**IMP U3 small nucleolar ribonucleoprotein 3 (IMP3), Sus scrofa**

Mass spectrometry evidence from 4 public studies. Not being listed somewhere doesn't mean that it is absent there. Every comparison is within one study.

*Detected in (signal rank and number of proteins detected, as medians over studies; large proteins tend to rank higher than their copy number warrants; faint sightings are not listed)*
* pancreatic ductal organoids  #3000 of 8300 (1 study)
* pancreas  #3700 of 6500 (2 studies)
* anterior pituitary cells  #4100 of 6400 (1 study)